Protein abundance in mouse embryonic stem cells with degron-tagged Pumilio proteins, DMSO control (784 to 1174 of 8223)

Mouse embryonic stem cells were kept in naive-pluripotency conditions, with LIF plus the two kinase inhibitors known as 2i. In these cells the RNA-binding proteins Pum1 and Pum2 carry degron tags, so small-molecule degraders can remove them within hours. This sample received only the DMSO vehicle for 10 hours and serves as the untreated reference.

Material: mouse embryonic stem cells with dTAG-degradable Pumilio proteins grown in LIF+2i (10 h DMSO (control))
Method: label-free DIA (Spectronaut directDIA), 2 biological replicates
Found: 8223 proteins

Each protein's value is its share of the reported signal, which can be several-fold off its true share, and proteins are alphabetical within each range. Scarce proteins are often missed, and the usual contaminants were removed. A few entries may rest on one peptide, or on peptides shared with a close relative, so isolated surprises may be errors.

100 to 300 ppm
Gene	Description
Abcf1	ATP-binding cassette sub-family F member 1
Abcf2	ATP-binding cassette sub-family F member 2
Abracl	Costars family protein ABRACL
Acaa1a	3-ketoacyl-CoA thiolase A, peroxisomal
Acads	Short-chain specific acyl-CoA dehydrogenase, mitochondrial
Acin1	Apoptotic chromatin condensation inducer in the nucleus
Acot9	Acyl-coenzyme A thioesterase 9, mitochondrial
Acp6	Lysophosphatidic acid phosphatase type 6
Actr2	Actin-related protein 2
Aifm1	Apoptosis-inducing factor 1, mitochondrial
Aimp1	Aminoacyl tRNA synthase complex-interacting multifunctional protein 1
Aimp2	Aminoacyl tRNA synthase complex-interacting multifunctional protein 2
Ak4	Adenylate kinase 4, mitochondrial
Akap1	A-kinase anchor protein 1, mitochondrial
Akap8	A-kinase anchor protein 8
Aldh18a1	Delta-1-pyrroline-5-carboxylate synthase
Anp32e	Acidic leucine-rich nuclear phosphoprotein 32 family member E
Anxa6	Annexin A6
Ap2s1	AP-2 complex subunit sigma
Aqr	RNA helicase aquarius
Arf4	ADP-ribosylation factor 4
Arl8a	ADP-ribosylation factor-like protein 8A
Arpc1b	Actin-related protein 2/3 complex subunit 1B
Arpc2	Actin-related protein 2/3 complex subunit 2
Arpc3	Actin-related protein 2/3 complex subunit 3
Asah1	Acid ceramidase
Ash2l	Set1/Ash2 histone methyltransferase complex subunit ASH2
Atox1	Copper transport protein ATOX1
Atp1b1	Sodium/potassium-transporting ATPase subunit beta-1
Atp2a2	Sarcoplasmic/endoplasmic reticulum calcium ATPase 2
Atp5f1e	ATP synthase F(1) complex subunit epsilon, mitochondrial
Atp5if1	ATPase inhibitor, mitochondrial
Atp5mj	ATP synthase F(0) complex subunit j, mitochondrial
Atp5pf	ATP synthase peripheral stalk subunit F6, mitochondrial
Atp6v1a	V-type proton ATPase catalytic subunit A
Atp6v1e1	V-type proton ATPase subunit E 1
Atxn10	Ataxin-10
Atxn2l	Ataxin-2-like protein
Bckdhb	2-oxoisovalerate dehydrogenase subunit beta, mitochondrial
Blmh	Bleomycin hydrolase
Bop1	Ribosome biogenesis protein BOP1
Bpnt1	3'(2'),5'-bisphosphate nucleotidase 1
Brix1	Ribosome biogenesis protein BRX1 homolog
Cap1	Adenylyl cyclase-associated protein 1
Capza2	F-actin-capping protein subunit alpha-2
Carnmt1	Carnosine N-methyltransferase
Cdc37	Hsp90 co-chaperone Cdc37
Cdc42	Cell division control protein 42 homolog
Cdk2	Cyclin-dependent kinase 2
Cenpv	Centromere protein V
Ciapin1	Anamorsin
Clic1	Chloride intracellular channel protein 1
Clic4	Chloride intracellular channel protein 4
Cnpy2	Protein canopy homolog 2
Copb2	Coatomer subunit beta'
Copg2	Coatomer subunit gamma-2
Cops4	COP9 signalosome complex subunit 4
Coro1c	Coronin-1C
Csnk2b	Casein kinase II subunit beta
Cstf2	Cleavage stimulation factor subunit 2
Ctnnbl1	Beta-catenin-like protein 1
Ctnnd1	Catenin delta-1
Ctsb	Cathepsin B
Cttn	Src substrate cortactin
Cyb5b	Cytochrome b5 type B
Cyb5r3	NADH-cytochrome b5 reductase 3
Cyrib	CYFIP-related Rac1 interactor B
Dad1	Dolichyl-diphosphooligosaccharide--protein glycosyltransferase subunit DAD1
Dctn2	Dynactin subunit 2
Ddx1	ATP-dependent RNA helicase DDX1
Ddx27	Probable ATP-dependent RNA helicase DDX27
Ddx46	Probable ATP-dependent RNA helicase DDX46
Ddx54	ATP-dependent RNA helicase DDX54
Dhfr	Dihydrofolate reductase
Dipk1c	Divergent protein kinase domain 1C
Dkc1	H/ACA ribonucleoprotein complex subunit DKC1
Dlst	Dihydrolipoyllysine-residue succinyltransferase component of 2-oxoglutarate dehydrogenase complex, mitochondrial
Dmac2	Distal membrane-arm assembly complex protein 2
Dnaja1	DnaJ homolog subfamily A member 1
Dnaja3	DnaJ homolog subfamily A member 3, mitochondrial
Dnajb11	DnaJ homolog subfamily B member 11
Dnajb6	DnaJ homolog subfamily B member 6
Dnajc8	DnaJ homolog subfamily C member 8
Dnmt1	DNA (cytosine-5)-methyltransferase 1
Dnmt3l	DNA (cytosine-5)-methyltransferase 3-like
Dnpep	Aspartyl aminopeptidase
Dppa2	Developmental pluripotency-associated protein 2
Dpy30	Protein dpy-30 homolog
Drg1	Developmentally-regulated GTP-binding protein 1
Dync1h1	Cytoplasmic dynein 1 heavy chain 1
Dync1li1	Cytoplasmic dynein 1 light intermediate chain 1
Echdc2	Enoyl-CoA hydratase domain-containing protein 2, mitochondrial
Edc4	Enhancer of mRNA-decapping protein 4
Edf1	Endothelial differentiation-related factor 1
Eif1ax	Eukaryotic translation initiation factor 1A, X-chromosomal
Eif2b4	Translation initiation factor eIF2B subunit delta
Eif2b5	Translation initiation factor eIF2B subunit epsilon
Eif3i	Eukaryotic translation initiation factor 3 subunit I
Eif3m	Eukaryotic translation initiation factor 3 subunit M
Eif4h	Eukaryotic translation initiation factor 4H
Eif5b	Eukaryotic translation initiation factor 5B
Eloc	Elongin-C
Elp3	Elongator complex protein 3
Emc8	ER membrane protein complex subunit 8
Enoph1	Enolase-phosphatase E1
Erp29	Endoplasmic reticulum resident protein 29
Esd	S-formylglutathione hydrolase
Ewsr1	RNA-binding protein EWS
Exosc2	Exosome complex component RRP4
Exosc6	Exosome complex component MTR3
Exosc8	Exosome complex component RRP43
Ezh2	Histone-lysine N-methyltransferase EZH2
Ezr	Ezrin
Farsa	Phenylalanine--tRNA ligase alpha subunit
Fh	Fumarate hydratase, mitochondrial
Fkbp9	Peptidyl-prolyl cis-trans isomerase FKBP9
Ftsj3	pre-rRNA 2'-O-ribose RNA methyltransferase FTSJ3
G6pdx	Glucose-6-phosphate 1-dehydrogenase X
Gar1	H/ACA ribonucleoprotein complex subunit 1
Gatad2b	Transcriptional repressor p66-beta
Gcdh	Glutaryl-CoA dehydrogenase, mitochondrial
Gcn1	Stalled ribosome sensor GCN1
Gldc	Glycine dehydrogenase (decarboxylating), mitochondrial
Glg1	Golgi apparatus protein 1
Glod4	Glyoxalase domain-containing protein 4
Gmps	GMP synthase [glutamine-hydrolyzing]
Gnb1	Guanine nucleotide-binding protein G(I)/G(S)/G(T) subunit beta-1
Gnpda1	Glucosamine-6-phosphate deaminase 1
Gpd2	Glycerol-3-phosphate dehydrogenase, mitochondrial
Gpn3	GPN-loop GTPase 3
Gps1	COP9 signalosome complex subunit 1
Gpx4	Phospholipid hydroperoxide glutathione peroxidase GPX4
Gspt1	Eukaryotic peptide chain release factor GTP-binding subunit ERF3A
Gstm1	Glutathione S-transferase Mu 1
Gtpbp4	GTP-binding protein 4
Hadha	Trifunctional enzyme subunit alpha, mitochondrial
Hars1	Histidine--tRNA ligase, cytoplasmic
Hexb	Beta-hexosaminidase subunit beta
Hk1	Hexokinase-1
Hkdc1	Hexokinase HKDC1
Hspa14	Heat shock 70 kDa protein 14
Hyou1	Hypoxia up-regulated protein 1
Ide	Insulin-degrading enzyme
Ifitm3	Interferon-induced transmembrane protein 3
Igf2bp2	Insulin-like growth factor 2 mRNA-binding protein 2
Igf2bp3	Insulin-like growth factor 2 mRNA-binding protein 3
Immt	MICOS complex subunit Mic60
Imp3	U3 small nucleolar ribonucleoprotein protein IMP3
Impa1	Inositol monophosphatase 1
Impa2	Inositol monophosphatase 2
Ipo11	Importin-11
Ipo4	Importin-4
Ipo7	Importin-7
Ipo9	Importin-9
Iqgap2	Ras GTPase-activating-like protein IQGAP2
Isyna1	Inositol-3-phosphate synthase 1
Itgb1	Integrin beta-1
Jade1	Protein Jade-1
Jpt2	Jupiter microtubule associated homolog 2
Kdm1a	Lysine-specific histone demethylase 1A
Khdrbs1	KH domain-containing, RNA-binding, signal transduction-associated protein 1
Kpna3	Importin subunit alpha-4
Kpna6	Importin subunit alpha-7
Kras	GTPase KRas
Krr1	KRR1 small subunit processome component homolog
Lamc1	Laminin subunit gamma-1
Lamp1	Lysosome-associated membrane glycoprotein 1
Larp1	La-related protein 1
Larp4	La-related protein 4
Las1l	Ribosomal biogenesis protein LAS1L
Ldhb	L-lactate dehydrogenase B chain
Lefty1	Left-right determination factor 1
Lin28a	Protein lin-28 homolog A
Lin7c	Protein lin-7 homolog C
Lire1	LINE-1 retrotransposable element ORF1 protein
Lman2	Vesicular integral-membrane protein VIP36
Lonp1	Lon protease homolog, mitochondrial
Lrrc40	Leucine-rich repeat-containing protein 40
Lsg1	Large subunit GTPase 1 homolog
Lsm12	Protein LSM12
Lsm4	U6 snRNA-associated Sm-like protein LSm4
Lsm6	U6 snRNA-associated Sm-like protein LSm6
Lyar	Cell growth-regulating nucleolar protein
Mak16	Protein MAK16 homolog
Map1lc3a	Microtubule-associated protein 1 light chain 3 alpha
Mbd3	Methyl-CpG-binding domain protein 3
Mfge8	Lactadherin
Mix23	Protein MIX23
Mki67	Proliferation marker protein Ki-67
Mpdu1	Mannose-P-dolichol utilization defect 1 protein
Mrfap1	MORF4 family-associated protein 1
Mrpl12	Large ribosomal subunit protein bL12m
Mrps15	Small ribosomal subunit protein uS15m
Mrps34	Small ribosomal subunit protein mS34
Mrto4	mRNA turnover protein 4 homolog
Mt2	Metallothionein-2
Mta3	Metastasis-associated protein MTA3
Mtap	S-methyl-5'-thioadenosine phosphorylase
Mtch2	Mitochondrial carrier homolog 2
Mtdh	Protein LYRIC
Mtx1	Metaxin-1
Myl6b	Myosin light chain 6B
Naxe	NAD(P)H-hydrate epimerase
Ndufa2	NADH dehydrogenase [ubiquinone] 1 alpha subcomplex subunit 2
Ndufs1	NADH-ubiquinone oxidoreductase 75 kDa subunit, mitochondrial
Ndufs3	NADH dehydrogenase [ubiquinone] iron-sulfur protein 3, mitochondrial
Ndufv1	NADH dehydrogenase [ubiquinone] flavoprotein 1, mitochondrial
Nedd8	Ubiquitin-like protein NEDD8
Nfu1	NFU1 iron-sulfur cluster scaffold homolog, mitochondrial
Nhp2	H/ACA ribonucleoprotein complex subunit 2
Nifk	MKI67 FHA domain-interacting nucleolar phosphoprotein
Nipsnap1	Protein NipSnap homolog 1
Nmd3	60S ribosomal export protein NMD3
Nmt1	Glycylpeptide N-tetradecanoyltransferase 1
Nob1	RNA-binding protein NOB1
Nol11	Nucleolar protein 11
Nol6	Nucleolar protein 6
Npepps	Puromycin-sensitive aminopeptidase
Npm3	Nucleoplasmin-3
Nqo1	NAD(P)H dehydrogenase [quinone] 1
Nsa2	Ribosome biogenesis protein NSA2 homolog
Nsf	Vesicle-fusing ATPase
Nudcd2	NudC domain-containing protein 2
Numa1	Nuclear mitotic apparatus protein 1
Nup107	Nuclear pore complex protein Nup107
Nup133	Nuclear pore complex protein Nup133
Nup155	Nuclear pore complex protein Nup155
Nup160	Nuclear pore complex protein Nup160
Nup214	Nuclear pore complex protein Nup214
Nup35	Nucleoporin NUP35
Nup43	Nucleoporin Nup43
Nup50	Nuclear pore complex protein Nup50
Nup54	Nuclear pore complex protein Nup54
Nvl	Nuclear valosin-containing protein-like
Nxf1	Nuclear RNA export factor 1
Ogt	UDP-N-acetylglucosamine--peptide N-acetylglucosaminyltransferase 110 kDa subunit
Ola1	Obg-like ATPase 1
Orc1	Origin recognition complex subunit 1
Ostf1	Osteoclast-stimulating factor 1
Oxsr1	Serine/threonine-protein kinase OSR1
Paf1	RNA polymerase II-associated factor 1 homolog
Pafah1b3	Platelet-activating factor acetylhydrolase IB subunit alpha1
Pak1ip1	p21-activated protein kinase-interacting protein 1
Pbdc1	Protein PBDC1
Pdcd11	Protein RRP5 homolog
Pdlim1	PDZ and LIM domain protein 1
Pelp1	Proline-, glutamic acid- and leucine-rich protein 1
Pfdn1	Prefoldin subunit 1
Pfdn2	Prefoldin subunit 2
Pfdn6	Prefoldin subunit 6
Pfkp	ATP-dependent 6-phosphofructokinase, platelet type
Pgls	6-phosphogluconolactonase
Pgm2	Phosphopentomutase
Phf14	PHD finger protein 14
Plec	Plectin
Plin3	Perilipin-3
Plk1	Serine/threonine-protein kinase PLK1
Plpbp	Pyridoxal phosphate homeostasis protein
Pmpcb	Mitochondrial-processing peptidase subunit beta
Pmvk	Phosphomevalonate kinase
Poldip2	Polymerase delta-interacting protein 2
Polr2a	DNA-directed RNA polymerase II subunit RPB1
Polr2c	DNA-directed RNA polymerase II subunit RPB3
Por	NADPH--cytochrome P450 reductase
Pou5f1	POU domain, class 5, transcription factor 1
Ppm1g	Protein phosphatase 1G
Ppp1ca	Serine/threonine-protein phosphatase PP1-alpha catalytic subunit
Ppp1r12a	Protein phosphatase 1 regulatory subunit 12A
Ppp2r1b	Serine/threonine-protein phosphatase 2A 65 kDa regulatory subunit A beta isoform
Ppp2r2a	Serine/threonine-protein phosphatase 2A 55 kDa regulatory subunit B alpha isoform
Prdx4	Peroxiredoxin-4
Prmt8	Protein arginine N-methyltransferase 8
Prpf31	U4/U6 small nuclear ribonucleoprotein Prp31
Prpf40a	Pre-mRNA-processing factor 40 homolog A
Prpf6	Pre-mRNA-processing factor 6
Prune2	Protein prune homolog 2
Psmb7	Proteasome subunit beta type-7
Psmb8	Proteasome subunit beta type-8
Psmd3	26S proteasome non-ATPase regulatory subunit 3
Psmd7	26S proteasome non-ATPase regulatory subunit 7
Psmg1	Proteasome assembly chaperone 1
Ptpa	Serine/threonine-protein phosphatase 2A activator
Puf60	Poly(U)-binding-splicing factor PUF60
Rab18	Ras-related protein Rab-18
Rab1a	Ras-related protein Rab-1A
Rab33b	Ras-related protein Rab-33B
Rab6a	Ras-related protein Rab-6A
Racgap1	Rac GTPase-activating protein 1
Rbm17	Splicing factor 45
Rbm25	RNA-binding protein 25
Rbm8a	RNA-binding protein 8A
Rbpms	RNA-binding protein with multiple splicing
Rbx1	E3 ubiquitin-protein ligase RBX1
Rfc3	Replication factor C subunit 3
Rfc5	Replication factor C subunit 5
Rida	2-iminobutanoate/2-iminopropanoate deaminase
Rnf2	E3 ubiquitin-protein ligase RING2
Rnh1	Ribonuclease inhibitor
Rpa2	Replication protein A 32 kDa subunit
Rpf2	Ribosome production factor 2 homolog
Rpl39	Large ribosomal subunit protein eL39
Rpl7l1	Large ribosomal subunit protein uL30-like 1
Rps27	Small ribosomal subunit protein eS27
Rrp9	U3 small nucleolar RNA-interacting protein 2
Rtcb	RNA-splicing ligase RtcB homolog
RTRAF	RNA transcription, translation and transport factor protein
Samm50	Sorting and assembly machinery component 50 homolog
Sar1b	Small COPII coat GTPase SAR1B
Sec13	Protein SEC13 homolog
Sec22b	Vesicle-trafficking protein SEC22b
Septin11	Septin-11
Sf3a3	Splicing factor 3A subunit 3
Sf3b6	Splicing factor 3B subunit 6
Sh3gl2	Endophilin-A1
Sin3a	Paired amphipathic helix protein Sin3a
Slc29a1	Equilibrative nucleoside transporter 1
Slc2a1	Solute carrier family 2, facilitated glucose transporter member 1
Smarcb1	SWI/SNF-related matrix-associated actin-dependent regulator of chromatin subfamily B member 1
Smarce1	SWI/SNF-related matrix-associated actin-dependent regulator of chromatin subfamily E member 1
Smc4	Structural maintenance of chromosomes protein 4
Smtnl2	Smoothelin-like protein 2
Snd1	Staphylococcal nuclease domain-containing protein 1
Snrnp200	U5 small nuclear ribonucleoprotein 200 kDa helicase
Snrnp40	U5 small nuclear ribonucleoprotein 40 kDa protein
Snrpa	U1 small nuclear ribonucleoprotein A
Snrpc	U1 small nuclear ribonucleoprotein C
Sntb2	Beta-2-syntrophin
Snx2	Sorting nexin-2
Snx5	Sorting nexin-5
Son	Protein SON
Specc1l	Cytospin-A
Spr	Sepiapterin reductase
Srrt	Serrate RNA effector molecule homolog
Srsf9	Serine/arginine-rich splicing factor 9
Ssbp1	Single-stranded DNA-binding protein, mitochondrial
Strap	Serine-threonine kinase receptor-associated protein
Stt3a	Dolichyl-diphosphooligosaccharide--protein glycosyltransferase subunit STT3A
Sucla2	Succinate--CoA ligase [ADP-forming] subunit beta, mitochondrial
Suclg1	Succinate--CoA ligase [ADP/GDP-forming] subunit alpha, mitochondrial
Supt5h	Transcription elongation factor SPT5
Taf7	Transcription initiation factor TFIID subunit 7
Tbcb	Tubulin-folding cofactor B
Tfrc	Transferrin receptor protein 1
Timm50	Mitochondrial import inner membrane translocase subunit TIM50
Tln1	Talin-1
Tmem33	Transmembrane protein 33
Tnpo1	Transportin-1
Tomm40	Mitochondrial import receptor subunit TOM40 homolog
Tomm70	Mitochondrial import receptor subunit TOM70
Tpd52	Tumor protein D52
Tpd52l2	Tumor protein D54
Tpx2	Targeting protein for Xklp2
Trmt112	Multifunctional methyltransferase subunit TRM112-like protein
Twf1	Twinfilin-1
Txlna	Alpha-taxilin
Txndc12	Thioredoxin domain-containing protein 12
Txndc17	Thioredoxin domain-containing protein 17
Txndc5	Thioredoxin domain-containing protein 5
Txndc9	Thioredoxin domain-containing protein 9
Ubap2	Ubiquitin-associated protein 2
Ube2c	Ubiquitin-conjugating enzyme E2 C
Ube2m	NEDD8-conjugating enzyme Ubc12
Ube2s	Ubiquitin-conjugating enzyme E2 S
Ube2z	Ubiquitin-conjugating enzyme E2 Z
Ubr4	E3 ubiquitin-protein ligase UBR4
Uchl3	Ubiquitin carboxyl-terminal hydrolase isozyme L3
Uchl5	Ubiquitin carboxyl-terminal hydrolase isozyme L5
Uggt1	UDP-glucose:glycoprotein glucosyltransferase 1
Upf1	Regulator of nonsense transcripts 1
Uqcrc2	Cytochrome b-c1 complex subunit 2, mitochondrial
Uqcrq	Cytochrome b-c1 complex subunit 8
Usp10	Ubiquitin carboxyl-terminal hydrolase 10
Usp14	Ubiquitin carboxyl-terminal hydrolase 14
Usp39	Ubiquitin carboxyl-terminal hydrolase 39
Usp48	Ubiquitin carboxyl-terminal hydrolase 48
Usp7	Ubiquitin carboxyl-terminal hydrolase 7
Utf1	Undifferentiated embryonic cell transcription factor 1
Utp15	U3 small nucleolar RNA-associated protein 15 homolog
Utp18	U3 small nucleolar RNA-associated protein 18 homolog
Utp20	Small subunit processome component 20 homolog
Vim	Vimentin
Wdr18	WD repeat-containing protein 18
Wdr77	Methylosome protein WDR77
Xpnpep1	Xaa-Pro aminopeptidase 1
Xpo5	Exportin-5
Xrcc5	X-ray repair cross-complementing protein 5
Xrn2	5'-3' exoribonuclease 2
Ythdf2	YTH domain-containing family protein 2
Ywhah	14-3-3 protein eta
Zc3hav1	Zinc finger CCCH-type antiviral protein 1
Znf207	BUB3-interacting and GLEBS motif-containing protein ZNF207